**C4B63_32g46 Calpain-like cysteine peptidase, Trypanosoma cruzi**

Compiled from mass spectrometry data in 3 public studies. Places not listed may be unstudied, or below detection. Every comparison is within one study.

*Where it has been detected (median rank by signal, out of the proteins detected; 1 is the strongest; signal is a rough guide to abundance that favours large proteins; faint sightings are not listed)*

- trypomastigotes: no. 180 of 2300 (1 study)
- cultured cells (Trypanosoma cruzi with Rattus norvegicus): no. 390 of 3100 (1 study)
- cultured cells: no. 730 of 3200 (1 study)

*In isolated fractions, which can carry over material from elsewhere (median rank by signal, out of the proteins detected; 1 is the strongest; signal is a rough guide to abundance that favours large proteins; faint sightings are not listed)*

- cultured cells, soluble fraction: no. 520 of 2000 (1 study)

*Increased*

- metacyclic trypomastigotes vs epimastigotes, in Trypanosoma cruzi Sylvio X10 metacyclic trypomastigotes purified from culture vs Trypanosoma cruzi Sylvio X10 epimastigotes from axenic culture: 6.8x (n=4)
- cell-derived trypomastigotes vs epimastigotes, in Trypanosoma cruzi Sylvio X10 cell culture-derived trypomastigotes from infected H9-C2 cardiomyocyte cultures vs Trypanosoma cruzi Sylvio X10 epimastigotes from axenic culture: 6.1x (n=4)